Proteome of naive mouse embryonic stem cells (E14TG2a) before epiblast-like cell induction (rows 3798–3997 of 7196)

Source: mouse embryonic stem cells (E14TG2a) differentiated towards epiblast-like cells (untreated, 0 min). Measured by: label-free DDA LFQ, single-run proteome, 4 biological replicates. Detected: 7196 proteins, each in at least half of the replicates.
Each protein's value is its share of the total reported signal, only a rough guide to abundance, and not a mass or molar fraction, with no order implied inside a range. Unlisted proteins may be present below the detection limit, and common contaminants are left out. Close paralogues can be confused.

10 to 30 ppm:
- RIKEN cDNA 1700013H16 gene (1700013H16Rik) [Q9DAC5]
- RIKEN cDNA 2700097O09 gene (2700097O09Rik) [Q6PGK3]
- Acyl-CoA dehydrogenase family member 11 (Acad11) [Q80XL6]
- Acyl-coenzyme A thioesterase 1 (Acot1) [O55137]
- Activity-dependent neuroprotector homeobox protein 2 (Adnp2) [Q8CHC8]
- AP-1 complex subunit sigma-1A (Ap1s1) [P61967]
- AP-3 complex subunit sigma-1 (Ap3s1) [Q9DCR2]
- MICOS complex subunit Mic26 (Apoo) [Q9DCZ4]
- Brefeldin A-inhibited guanine nucleotide-exchange protein 1 (Arfgef1) [G3X9K3]
- Rho GTPase-activating protein 32 (Arhgap32) [Q811P8]
- AT-rich interactive domain-containing protein 5B (Arid5b) [Q8BM75]
- Arginyl-tRNA--protein transferase 1 (Ate1) [Q9Z2A5]
- Ataxin-3 (Atxn3) [Q9CVD2]
- Aurora kinase B (Aurkb) [O70126]
- Galactosylgalactosylxylosylprotein 3-beta-glucuronosyltransferase 3 (B3gat3) [P58158]
- BRISC and BRCA1-A complex member 1 (Babam1) [Q3UI43]
- Bromodomain adjacent to zinc finger domain protein 2B (Baz2b) [A2AUY4]
- Apoptosis facilitator Bcl-2-like protein 14 (Bcl2l14) [Q9CPT0]
- BEN domain-containing protein 3 (Bend3) [Q6PAL0]
- BRD4-interacting chromatin-remodeling complex-associated protein-like (Bicral) [Q8CHH5]
- Cell adhesion molecule 1 (Cadm1) [Q8R5M8]
- F-actin-uncapping protein LRRC16A (Carmil1) [Q6EDY6]
- Coiled-coil domain-containing protein 93 (Ccdc93) [Q7TQK5]
- Sororin (Cdca5) [Q9CPY3]
- Cyclin-dependent kinase 5 (Cdk5) [P49615]
- Threonylcarbamoyladenosine tRNA methylthiotransferase (Cdkal1) [Q91WE6]
- Chromatin remodeling regulator CECR2 (Cecr2) [E9Q2Z1]
- Ceramide synthase 2 (Cers2) [Q924Z4]
- Coiled-coil-helix-coiled-coil-helix domain-containing protein 5 (Chchd5) [Q9CQP3]
- Centriolin (Cntrl) [A2AL36]
- COMM domain-containing protein 5 (Commd5) [Q8R395]
- Coactosin-like protein (Cotl1) [Q9CQI6]
- Cytoplasmic tRNA 2-thiolation protein 2 (Ctu2) [Q3U308]
- Cullin-7 (Cul7) [Q8VE73]
- CXXC-type zinc finger protein 1 (Cxxc1) [Q9CWW7]
- Leydig cell tumor 10 kDa protein homolog (D8Ertd738e) [Q8R1F0]
- Dynactin subunit 6 (Dctn6) [Q9WUB4]
- DCN1-like protein 1 (Dcun1d1) [Q9QZ73]
- L-xylulose reductase (Dcxr) [Q91X52]
- Differentially expressed in FDCP 6 (Def6) [Q8C2K1]
- DENN domain-containing protein 10 (Dennd10) [Q9D8N2]
- Probable ATP-dependent RNA helicase DHX40 (Dhx40) [Q6PE54]
- Dixin (Dixdc1) [Q80Y83]
- DmX-like protein 1 (Dmxl1) [Q6PNC0]
- DnaJ homolog subfamily C member 17 (Dnajc17) [Q91WT4]
- DnaJ homolog subfamily C member 5 (Dnajc5) [P60904]
- Desmoplakin (Dsp) [E9Q557]
- D-aminoacyl-tRNA deacylase 2 (Dtd2) [Q8BHA3]
- Dual specificity protein phosphatase 12 (Dusp12) [Q9D0T2]
- Probable RNA-binding protein EIF1AD (Eif1ad) [Q3THJ3]
- EARP and GARP complex-interacting protein 1 (Eipr1) [Q8K0G5]
- Exocyst complex component 7 (Exoc7) [O35250]
- Fas apoptotic inhibitory molecule 1 (Faim) [Q9WUD8]
- Protein FAM234A (Fam234a) [Q8C0Z1]
- Protein FAM3C (Fam3c) [Q91VU0]
- Protein FAM76B (Fam76b) [Q80XP8]
- F-box/WD repeat-containing protein 11 (Fbxw11) [Q5SRY7]
- Four and a half LIM domains protein 3 (Fhl3) [Q9R059]
- Acidic fibroblast growth factor intracellular-binding protein (Fibp) [Q9JI19]
- Gem-associated protein 6 (Gemin6) [Q9CX53]
- FAD-linked sulfhydryl oxidase ALR (Gfer) [P56213]
- Growth hormone-inducible transmembrane protein (Ghitm) [Q91VC9]
- GRB10-interacting GYF protein 1 (Gigyf1) [Q99MR1]
- Glucocorticoid modulatory element-binding protein 1 (Gmeb1) [Q9JL60]
- N-acetylglucosamine-6-sulfatase (Gns) [Q8BFR4]
- G patch domain-containing protein 4 (Gpatch4) [Q3TFK5]
- Transcription initiation factor IIA subunit 1 (Gtf2a1) [Q99PM3]
- Transcription initiation factor IIA subunit 2 (Gtf2a2) [Q80ZM7]
- HCLS1-associated protein X-1 (Hax1) [O35387]
- Potassium/sodium hyperpolarization-activated cyclic nucleotide-gated channel 3 (Hcn3) [O88705]
- Protein Hikeshi (Hikeshi) [Q9DD02]
- Serine protease HTRA2, mitochondrial (Htra2) [Q9JIY5]
- Checkpoint protein HUS1 (Hus1) [Q8BQY8]
- Isoamyl acetate-hydrolyzing esterase 1 homolog (Iah1) [Q9DB29]
- Inhibitor of growth protein 5 (Ing5) [Q9D8Y8]
- Phosphatidylinositol 3,4,5-trisphosphate 5-phosphatase 1 (Inpp5d) [Q9ES52]
- Iron-sulfur cluster assembly enzyme ISCU (Iscu) [Q9D7P6]
- Inositol-trisphosphate 3-kinase A (Itpka) [Q8R071]
- E3 ubiquitin-protein ligase KCMF1 (Kcmf1) [Q80UY2]
- Histone-lysine N-methyltransferase 2C (Kmt2c) [Q8BRH4]
- Kinase suppressor of Ras 1 (Ksr1) [Q61097]
- Galectin-3 (Lgals3) [P16110]
- Galectin-related protein (Lgalsl) [Q8VED9]
- Lon protease homolog 2, peroxisomal (Lonp2) [Q9DBN5]
- Leucine zipper transcription factor-like protein 1 (Lztfl1) [Q9JHQ5]
- Mitogen-activated protein kinase kinase kinase kinase 5 (Map4k5) [Q8BPM2]
- MAP kinase-activated protein kinase 3 (Mapkapk3) [Q3UMW7]
- Methionine--tRNA ligase, mitochondrial (Mars2) [Q499X9]
- Methylmalonyl-CoA epimerase, mitochondrial (Mcee) [Q9D1I5]
- Induced myeloid leukemia cell differentiation protein Mcl-1 homolog (Mcl1) [P97287]
- Calcium uniporter protein, mitochondrial (Mcu) [Q3UMR5]
- Methyl-CpG-binding protein 2 (Mecp2) [Q9Z2D6]
- Mediator of RNA polymerase II transcription subunit 19 (Med19) [Q8C1S0]
- Methylated-DNA--protein-cysteine methyltransferase (Mgmt) [P26187]
- Migration and invasion enhancer 1 (Mien1) [Q9CQ86]
- Ubiquitin carboxyl-terminal hydrolase MINDY-1 (Mindy1) [Q76LS9]
- Protein AF-10 (Mllt10) [O54826]
- Protein MMS22-like (Mms22l) [B1AUR6]
- Large ribosomal subunit protein uL14m (Mrpl14) [Q9D1I6]
- Large ribosomal subunit protein bL17m (Mrpl17) [Q9D8P4]
- Large ribosomal subunit protein mL48 (Mrpl48) [Q8JZS9]
- Large ribosomal subunit protein mL54 (Mrpl54) [Q9CPW3]
- Large ribosomal subunit protein mL55 (Mrpl55) [Q9CZ83]
- MSL complex subunit 3 (Msl3) [Q9WVG9]
- Translation initiation factor IF-2, mitochondrial (Mtif2) [Q91YJ5]
- Myosin, heavy polypeptide 13, skeletal muscle (Myh13) [B1AR69]
- Nuclear transcription factor, X-box binding-like 1 (Nfxl1) [E9Q8I7]
- NF-kappa-B-activating protein (Nkap) [Q9D0F4]
- Nucleoside diphosphate kinase homolog 7 (Nme7) [Q9QXL8]
- E3 SUMO-protein ligase NSE2 (Nsmce2) [Q91VT1]
- Non-structural maintenance of chromosomes element 4 (Nsmce4a) [G3XA30]
- 5-cytosine rRNA methyltransferase NSUN4 (Nsun4) [Q9CZ57]
- 5'(3')-deoxyribonucleotidase, cytosolic type (Nt5c) [Q9JM14]
- 2'-5'-oligoadenylate synthase 1A (Oas1a) [P11928]
- Outer dense fiber protein 2 (Odf2) [A3KGV1]
- Esterase OVCA2 (Ovca2) [Q9D7E3]
- Oxidation resistance protein 1 (Oxr1) [E9Q0A7]
- Presenilin-associated rhomboid-like protein, mitochondrial (Parl) [Q5XJY4]
- Probable proline--tRNA ligase, mitochondrial (Pars2) [Q8CFI5]
- Peroxisomal trans-2-enoyl-CoA reductase (Pecr) [Q99MZ7]
- GPI-anchor transamidase (Pigk) [Q9CXY9]
- Lysosomal phospholipase A and acyltransferase (Pla2g15) [Q8VEB4]
- GDP-fucose protein O-fucosyltransferase 1 (Pofut1) [Q91ZW2]
- DNA-directed RNA polymerases I, II, and III subunit RPABC5 (Polr2l) [P62876]
- DNA-directed RNA polymerase III subunit RPC3 (Polr3c) [Q9D483]
- POU domain protein (Pou2f1) [I1E4X2]
- Liprin-beta-1 (Ppfibp1) [Q8C8U0]
- Protoporphyrinogen oxidase (Ppox) [P51175]
- Serine/threonine-protein phosphatase 2A catalytic subunit beta isoform (Ppp2cb) [P62715]
- Prolyl-tRNA synthetase associated domain-containing protein 1 (Prorsd1) [Q9D820]
- Prostaglandin reductase-3 (Ptgr3) [Q8BGC4]
- Putative peptidyl-tRNA hydrolase PTRHD1 (Ptrhd1) [D3Z4S3]
- Glutamine and serine-rich protein 1 (Qser1) [A0A338P6K9]
- Rab5 GDP/GTP exchange factor (Rabgef1) [Q9JM13]
- Guanine nucleotide exchange factor MSS4 (Rabif) [Q91X96]
- Ras-related protein Rap-2b (Rap2b) [P61226]
- Ras-related protein Rap-2c (Rap2c) [Q8BU31]
- Ras GTPase-activating protein 4 (Rasa4) [Q6PFQ7]
- REST corepressor 1 (Rcor1) [Q8CFE3]
- Oligoribonuclease, mitochondrial (Rexo2) [Q9D8S4]
- Serine/threonine-protein kinase RIO2 (Riok2) [Q9CQS5]
- Ribosomal oxygenase 1 (Riox1) [Q9JJF3]
- Regulator of microtubule dynamics protein 3 (Rmdn3) [Q3UJU9]
- Ribosomal protein S6 kinase alpha-6 (Rps6ka6) [Q7TPS0]
- RNA polymerase I-specific transcription initiation factor RRN3 (Rrn3) [B2RS91]
- Protein Smaug homolog 2 (Samd4b) [Q80XS6]
- Scm polycomb group protein like 2 (Scml2) [B1AVB2]
- SCY1-like protein 2 (Scyl2) [Q8CFE4]
- Stromal cell-derived factor 2 (Sdf2) [Q9DCT5]
- SEC24 homolog D, COPII coat complex component (Sec24d) [Q6NXL1]
- Selenoprotein F (Selenof) [Q9ERR7]
- SAGA-associated factor 29 (Sgf29) [Q9DA08]
- Leucine-rich repeat protein SHOC-2 (Shoc2) [O88520]
- Neutral amino acid transporter A (Slc1a4) [O35874]
- Peroxisomal membrane protein PMP34 (Slc25a17) [O70579]
- Mitochondrial glutamate carrier 1 (Slc25a22) [Q9D6M3]
- Choline transporter-like protein 1 (Slc44a1) [Q6X893]
- High affinity cationic amino acid transporter 1 (Slc7a1) [Q09143]
- Cationic amino acid transporter 3 (Slc7a3) [P70423]
- Nonsense-mediated mRNA decay factor SMG8 (Smg8) [Q8VE18]
- Synaptosomal-associated protein 29 (Snap29) [Q9ERB0]
- Vacuolar-sorting protein SNF8 (Snf8) [Q9CZ28]
- Smad nuclear-interacting protein 1 (Snip1) [Q8BIZ6]
- Spastin (Spast) [Q9QYY8]
- Protein SSXT (Ss18) [Q62280]
- Translocon-associated protein subunit gamma (Ssr3) [Q9DCF9]
- Signal transducer and activator of transcription 2 (Stat2) [Q9WVL2]
- Striatin-interacting protein 1 (Strip1) [Q8C079]
- Synapse defective 1, Rho GTPase, homolog 2 (C. elegans) (Syde2) [E9PUP1]
- Pre-mRNA-splicing factor SYF2 (Syf2) [Q9D198]
- KICSTOR complex protein SZT2 (Szt2) [A2A9C3]
- Transforming acidic coiled-coil-containing protein 1 (Tacc1) [Q6Y685]
- TBC1 domain family member 10A (Tbc1d10a) [P58802]
- TBC1 domain family member 23 (Tbc1d23) [Q8K0F1]
- Tubulin-specific chaperone cofactor E-like protein (Tbcel) [Q8C5W3]
- Telomeric repeat-binding factor 2 (Terf2) [O35144]
- Testis-expressed protein 2 (Tex2) [Q6ZPJ0]
- Transcription factor E3 (Tfe3) [Q64092]
- Serine/threonine-protein kinase tousled-like 2 (Tlk2) [O55047]
- Transmembrane emp24 domain-containing protein 4 (Tmed4) [Q8R1V4]
- Transmembrane protein 131-like (Tmem131l) [Q3U3D7]
- Transmembrane protein 181A (Tmem181a) [Q3U3W2]
- Thymosin beta 15b like (Tmsb15l) [Q8C0W0]
- Torsin-1A-interacting protein 1 (Tor1aip1) [Q921T2]
- Torsin-1B (Tor1b) [Q9ER41]
- Trophoblast glycoprotein (Tpbg) [Q9Z0L0]
- Zinc finger protein RFP (Trim27) [Q62158]
- tRNA (guanine(27)-N(2))-dimethyltransferase (Trmt1l) [A2RSY6]
- Ubiquitin-conjugating enzyme E2 D1 (Ube2d1) [P61080]
- Ubinuclein-2 (Ubn2) [Q80WC1]
- Vesicle-associated membrane protein 3 (Vamp3) [P63024]
- Spermatogenesis-defective protein 39 homolog (Vipas39) [Q8BGQ1]
- Vacuolar ATPase assembly protein VMA12 (Vma12) [Q5SYH2]
- Vacuolar ATPase assembly protein VMA22 (Vma22) [Q8VE99]
- Vacuolar protein sorting-associated protein 16 homolog (Vps16) [Q920Q4]
- Transcriptional coactivator YAP1 (Yap1) [P46938]
- YEATS domain-containing protein 4 (Yeats4) [Q9CR11]
- Protein YIF1B (Yif1b) [Q9CX30]
- Zinc finger C2HC domain-containing protein 1A (Zc2hc1a) [Q8BJH1]
- Zinc finger MIZ domain-containing protein 2 (Zmiz2) [Q8CIE2]